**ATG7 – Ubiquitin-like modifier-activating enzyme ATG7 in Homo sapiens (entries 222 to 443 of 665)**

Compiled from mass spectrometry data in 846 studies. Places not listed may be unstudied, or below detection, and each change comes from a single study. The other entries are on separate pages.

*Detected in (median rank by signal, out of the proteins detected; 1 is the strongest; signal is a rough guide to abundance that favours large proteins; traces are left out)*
HCT-15 cells [#2100 of 5400 (1 study)]
cultured cancer cells [#2600 of 8300 (1 study)]
THP-1 cells (Homo sapiens with Semliki Forest virus) [#2000 of 4900 (1 study)]
gingival crevicular fluid (Homo sapiens with microbial community) [#1400 of 2500 (1 study)]
NCI-H23 cells [#2100 of 5400 (2 studies, 860 to 3400)]
H441 cells [#2500 of 7700 (2 studies)]
lymphoma cell lines [#2800 of 9100 (1 study)]
melanoma [#2500 of 7300 (3 studies, 2000 to 2800)]
iPSC-derived dopaminergic neurons [#2700 of 8800 (1 study)]
SNU-C5 cells [#2600 of 8000 (1 study)]
HUVEC [#2300 of 6500 (5 studies, 2000 to 3500)]
kidney [#2000 of 4500 (3 studies, 1000 to 3800)]
SK-BR-3 cells [#2200 of 5700 (2 studies, 1700 to 2700)]
MCF-7 cells [#2300 of 6400 (21 studies, middle half 1900 to 2600)]
cancer cell lines [#2400 of 6900 (2 studies, 1300 to 3600)]
intermediate monocytes [#1900 of 4100 (1 study)]
temporal lobe [#1800 of 3800 (1 study)]
lung [#2200 of 5800 (5 studies, 1200 to 2400)]
hippocampus [#1900 of 4200 (3 studies, 1800 to 2100)]
motor cortex [#1600 of 3000 (1 study)]
PSN1 cells [#2800 of 8900 (1 study)]
Flp-In 293 cells [#2600 of 7700 (1 study)]
coronary artery endothelial cells [#2000 of 4800 (2 studies, 1800 to 2300)]
enteroids [#2400 of 6300 (1 study)]
OCI cells [#1600 of 2900 (1 study)]
bladder cancer cell lines [#2100 of 4900 (1 study)]
RC-K8 cells [#2700 of 7800 (1 study)]
DAOY cells [#2300 of 5900 (2 studies, 2100 to 2500)]
hESC-derived organoids [#2500 of 7200 (1 study)]
dermal fibroblasts [#2300 of 5800 (6 studies, 1500 to 3600)]
aortic endothelial cells [#2400 of 6100 (2 studies, 2300 to 2400)]
AML blasts [#2300 of 5800 (2 studies, 2100 to 2500)]
H226 cells [#1700 of 3100 (1 study)]
osteosarcoma cells [#2600 of 7100 (1 study)]
MKL-1 cells (Homo sapiens with Merkel cell polyomavirus) [#1900 of 3900 (1 study)]
tumor-associated macrophages [#2100 of 4700 (2 studies, 820 to 3300)]
NCI-H1975 cells [#2300 of 5500 (2 studies, 2100 to 2400)]
HEK293T cells [#2400 of 6300 (28 studies, middle half 2000 to 3200)]
peripheral blood mononuclear cells [#2400 of 6300 (3 studies, 2100 to 2600)]
NCI-H1568 cells [#2600 of 7200 (1 study)]
iPSC-derived neurons [#2700 of 7500 (4 studies, 2200 to 3900)]
ES-2 cells [#2100 of 4800 (1 study)]
epithelial cells [#1600 of 2900 (1 study)]
leukemic stem/progenitor cells [#2700 of 7800 (1 study)]
bone marrow stromal stem cells [#1900 of 3700 (1 study)]
BT-20 cells [#2400 of 6000 (2 studies, 2200 to 2600)]
PC-3 and PC-3M cells [#1600 of 2600 (1 study)]
tumor pericytes [#2300 of 5600 (1 study)]
iPSC-derived astrocytes (Homo sapiens with JC polyomavirus) [#2700 of 7600 (1 study)]
jejunal mucosa [#2500 of 6400 (1 study)]
Panc 10.05 cells [#2300 of 5500 (1 study)]
CD34+ hematopoietic stem/progenitor cells [#2600 of 7000 (1 study)]
bone marrow leukemic blasts [#1500 of 2200 (1 study)]
N/TERT keratinocytes [#2100 of 4700 (1 study)]
pericytes (Homo sapiens with Human immunodeficiency virus 1 with Severe acute respiratory syndrome coronavirus 2) [#2500 of 6500 (1 study)]
NB4 cells [#2200 of 4900 (2 studies, 1700 to 2700)]
EA.hy926 cells [#2800 of 7900 (2 studies, 2600 to 3000)]
HCC1937 cells [#2000 of 4100 (1 study)]
DLD-1 cells [#2800 of 7800 (4 studies, 2600 to 3400)]
pericytes (Homo sapiens with Severe acute respiratory syndrome coronavirus 2) [#2600 of 6500 (1 study)]
22Rv1 cells [#2500 of 6300 (4 studies, 2000 to 3100)]
trophectoderm stem cells [#1700 of 3000 (1 study)]
OCI-AML3 cells [#2100 of 4300 (3 studies, 1500 to 2200)]
SGBS preadipocytes [#1600 of 2600 (1 study)]
fibroblasts [#2600 of 6800 (5 studies, 1700 to 4000)]
LS180 cells [#3400 of 11000 (1 study)]
fibroblasts (Homo sapiens with Murine respirovirus) [#2800 of 7300 (1 study)]
peripheral blood leukemia cells [#2400 of 5600 (3 studies, 1900 to 2600)]
skin-derived mast cells [#2100 of 4100 (1 study)]
platelets [#1900 of 3500 (4 studies, 1400 to 2300)]
HPAF-II cells [#1900 of 3400 (2 studies, 1300 to 2500)]
iPSC-derived midbrain progenitor cells [#2700 of 6700 (1 study)]
A-498 cells [#2800 of 7400 (1 study)]
internal thoracic artery endothelial cells [#1800 of 3000 (1 study)]
colon [#2200 of 4600 (4 studies, 1300 to 3000)]
HT-1080 cells [#2300 of 5000 (5 studies, 1900 to 2900)]
olfactory mucosa [#1900 of 3300 (1 study)]
BT-474 cells [#2500 of 5800 (4 studies, 1900 to 2700)]
MM.1S cells [#2700 of 6800 (5 studies, 1100 to 3400)]
JJN-3 cells [#3000 of 8400 (1 study)]
BT40 cells [#2300 of 4600 (1 study)]
HEK293 Flp-In cells [#3100 of 8400 (1 study)]
NALM-6 cells [#3000 of 8100 (1 study)]
liver metastasis [#2800 of 7000 (1 study)]
mitral valve [#1800 of 3000 (1 study)]
NCI-H2030 cells [#2500 of 5600 (2 studies, 2400 to 2600)]
SD-1 cells [#2500 of 5700 (1 study)]
embryoid bodies [#2900 of 7200 (1 study)]
HFFF2 cells (Homo sapiens with Human betaherpesvirus 5) [#2800 of 6800 (1 study)]
CaOV3 cells [#2400 of 5000 (1 study)]
germinal vesicle oocytes [#2600 of 6000 (1 study)]
2-cell embryo [#2700 of 6100 (1 study)]
HepaRG cells [#1700 of 2400 (1 study)]
T-REx-293 cells [#2900 of 7100 (2 studies, 2600 to 3100)]
HMy2.C1R cells [#3000 of 7700 (1 study)]
K562 cells [#2800 of 6500 (18 studies, middle half 2600 to 3200)]
hepatic stellate cells [#2800 of 6400 (1 study)]
peripheral blood AML blasts [#2600 of 5500 (1 study)]
pancreatic cancer cell lines [#2000 of 3500 (1 study)]
colorectal tumor [#2500 of 5100 (4 studies, 2000 to 2700)]
A1847 cells [#2300 of 4400 (1 study)]
right atrial appendage [#2200 of 3900 (1 study)]
epidermis of skin equivalent [#2100 of 3700 (1 study)]
T47D cells [#2600 of 5600 (5 studies, 1500 to 3000)]
A549-ACE2 cells [#2500 of 5100 (3 studies, 2100 to 3400)]
pancreatic cancer cells [#2900 of 7000 (2 studies, 2800 to 3000)]
dental pulp stem cells [#2300 of 4400 (1 study)]
kidney tubulointerstitium [#2900 of 6800 (1 study)]
lung tumor [#2400 of 4700 (5 studies, 950 to 3000)]
trophoblast stem cells [#2500 of 5200 (2 studies, 2000 to 3000)]
A549 cells [#3000 of 7100 (20 studies, middle half 2400 to 3200)]
HFFF2 cells [#2900 of 6700 (1 study)]
RPE1 cells [#2500 of 5100 (2 studies, 1800 to 3200)]
urothelial tumoroids [#2200 of 3800 (1 study)]
glioblastoma tumor [#2000 of 3100 (1 study)]
MDA-MB-468 cells [#3200 of 8200 (2 studies, 2100 to 4300)]
cerebellum [#2200 of 3700 (4 studies, 1500 to 2700)]
WM239A cells [#3000 of 7200 (1 study)]
myotubes [#2400 of 4800 (1 study)]
blastocyst [#2700 of 5800 (1 study)]
adrenal gland [#2800 of 6300 (3 studies, 2500 to 3100)]
Tig120 fibroblasts [#2100 of 3500 (1 study)]
RKO cells [#2700 of 5900 (7 studies, 1700 to 3900)]
JHOC-5 cells [#2900 of 6900 (2 studies, 2400 to 3500)]
liver [#2600 of 5100 (11 studies, middle half 2400 to 2900)]
breast [#2900 of 6600 (2 studies, 2800 to 3100)]
HMC3 cells [#3200 of 8200 (1 study)]
colorectal cancer organoids [#2900 of 6300 (2 studies, 1800 to 3900)]
cerebral organoids [#3100 of 7200 (4 studies, 2200 to 3200)]
kidney cortex [#2800 of 6200 (1 study)]
cartilage chondrocytes [#2000 of 3100 (1 study)]
embryonic stem cells [#3400 of 9000 (3 studies, 3000 to 3800)]
MFM223 and MDA-MB-231 cells [#3000 of 6900 (1 study)]
HFF-1 cells [#2700 of 5400 (3 studies, 2500 to 3300)]
jejunal enterocytes [#2900 of 6200 (1 study)]
A549-ACE2 cells (Homo sapiens with Severe acute respiratory syndrome coronavirus 2) [#2600 of 5200 (3 studies, 2000 to 3200)]
high-grade glioma [#2500 of 4600 (1 study)]
occipital cortex [#2300 of 3800 (1 study)]
urinary bladder [#2500 of 4600 (1 study)]
Jurkat cells [#3200 of 7500 (9 studies, middle half 2300 to 3400)]
AMO-1 cells [#2700 of 5300 (1 study)]
MIA PaCa-2 cells [#3000 of 6800 (5 studies, 2100 to 4000)]
A549 cells (Homo sapiens with Influenza A virus) [#3100 of 7100 (4 studies, 1100 to 3800)]
KGN cells [#2400 of 4100 (3 studies, 1800 to 2400)]
mammary xenograft tumor (Homo sapiens with Mus musculus) [#3300 of 8100 (1 study)]
pancreatic duct-like organoids [#2600 of 5000 (2 studies, 2200 to 3100)]
left ventricle [#2900 of 6200 (3 studies, 2900 to 4300)]
A549-ACE2 cells (Homo sapiens with Severe acute respiratory syndrome-related coronavirus) [#2600 of 4800 (1 study)]
trophectoderm-like cells [#3500 of 8600 (1 study)]
HEK293 cells [#3100 of 7100 (28 studies, middle half 2800 to 3400)]
thoracic aorta [#3100 of 6800 (1 study)]
NCI-H838 cells [#2100 of 3100 (1 study)]
heart left ventricle [#3100 of 6800 (2 studies, 2600 to 3500)]
LX-2 cells [#3200 of 7300 (2 studies, 3100 to 3300)]
brain microvascular endothelial cells [#2600 of 4900 (5 studies, 2600 to 2900)]
prostate tumor orthograft (Homo sapiens with Mus musculus) [#2000 of 3000 (1 study)]
iPSC-derived astrocytes [#3100 of 6900 (3 studies, 2300 to 4400)]
medulla oblongata [#2000 of 2900 (1 study)]
iPSC-derived endothelial cells [#3100 of 6700 (1 study)]
QBI-293 cells [#3100 of 7000 (1 study)]
SW480 cells [#3400 of 7900 (5 studies, 2800 to 3700)]
AC16 cells [#3000 of 6500 (2 studies, 2300 to 3800)]
aortic valve [#2400 of 3800 (1 study)]
A375 cells [#3000 of 6200 (10 studies, middle half 2700 to 3600)]
T cells [#2700 of 5100 (3 studies, 2600 to 3300)]
SUM159PT cells [#2900 of 5600 (5 studies, 1300 to 3400)]
head and neck squamous cell carcinoma tumor [#3700 of 9200 (1 study)]
QH cells [#2300 of 3500 (1 study)]
SCC13 cells [#2500 of 4400 (1 study)]
neural stem cells [#3500 of 8400 (2 studies, 2700 to 4300)]
HaCaT cells (Homo sapiens with Human alphaherpesvirus 1) [#2900 of 5800 (1 study)]
Huh1 cells [#2900 of 5900 (2 studies, 2600 to 3300)]
MD55A3 cells [#3400 of 7700 (1 study)]
MOLT-4 cells [#3000 of 6100 (1 study)]
exocrine pancreas [#2900 of 5800 (2 studies, 2600 to 3300)]
HCT116 cells [#3100 of 6300 (20 studies, middle half 2600 to 3700)]
nasal epithelium ALI culture [#2500 of 4300 (1 study)]
iPSC-derived retinal pigment epithelium [#3400 of 7600 (1 study)]
Huh7 cells (Homo sapiens with SARS coronavirus) [#3100 of 6500 (1 study)]
Flp-In T-REx 293 cells [#3500 of 8300 (1 study)]
dermal lymphatic endothelial cells [#2600 of 4600 (1 study)]
nasal epithelium ALI culture (Homo sapiens with Severe acute respiratory syndrome coronavirus 2) [#2600 of 4300 (1 study)]
SW620 cells [#3200 of 6800 (3 studies, 3200 to 3700)]
urothelial tumor cells [#2400 of 3700 (1 study)]
liver spheroids [#3000 of 5900 (1 study)]
subcutaneous adipose tissue [#2700 of 4800 (2 studies)]
skeletal muscle [#2600 of 4400 (2 studies, 2500 to 2700)]
SW480 and SW620 cells [#2400 of 3700 (1 study)]
HPNE cells [#2800 of 4900 (1 study)]
A549 cells (Homo sapiens with Human adenovirus C serotype 5) [#3000 of 5600 (1 study)]
HLE-B3 cells [#2700 of 4600 (1 study)]
AGS cells [#2900 of 5300 (3 studies, 2200 to 4200)]
NCI-H929 cells [#3700 of 8500 (1 study)]
stratum corneum [#2400 of 3500 (1 study)]
bone marrow mesenchymal progenitor cells [#2300 of 3500 (1 study)]
esophagus [#3100 of 5900 (2 studies, 3000 to 3100)]
primary hepatocytes [#2900 of 5400 (2 studies)]
iPSC-derived cardiomyocytes [#3200 of 6500 (3 studies, 2900 to 4400)]
KCNR cells [#3700 of 8700 (1 study)]
mobilized peripheral blood CD34+ cells [#3600 of 8300 (1 study)]
HaCaT cells [#3700 of 8400 (3 studies, 2900 to 4400)]
prostate cancer organoids [#3400 of 7100 (1 study)]
HFFF-TERT fibroblasts (Homo sapiens with human cytomegalovirus) [#3100 of 5800 (1 study)]
Huh7 cells (Homo sapiens with MERS coronavirus) [#3300 of 6900 (1 study)]
Ramos cells [#3300 of 6600 (3 studies, 2900 to 3500)]
hippocampal graft (Homo sapiens with Mus musculus) [#3500 of 7600 (1 study)]
Calu-3 cells (Homo sapiens with Severe acute respiratory syndrome coronavirus 2) [#3500 of 7500 (2 studies, 2900 to 4100)]
pancreatic islets [#3100 of 5800 (2 studies, 2700 to 3500)]
SH-SY5Y cells [#3500 of 7500 (11 studies, middle half 3500 to 4000)]
SK-MEL-147 cells [#3600 of 8000 (1 study)]
H460 cells [#3300 of 6500 (1 study)]
VL-17A cells [#3200 of 6100 (1 study)]
HT-29 cells [#3700 of 8300 (4 studies, 3500 to 4500)]
OE33 cells [#3000 of 5500 (1 study)]
cardiac fibroblasts [#2500 of 3900 (1 study)]
hepatocyte spheroids [#2500 of 3700 (1 study)]
KM12C cells [#3300 of 6800 (1 study)]
MDA-MB-231 cells [#3200 of 6200 (17 studies, middle half 2600 to 3500)]
A431 cells [#3600 of 7900 (1 study)]
keratinocytes [#2600 of 4000 (3 studies, 2600 to 2700)]
KURAMOCHI cells [#2900 of 5100 (1 study)]
soleus muscle [#2800 of 4700 (2 studies, 1900 to 3700)]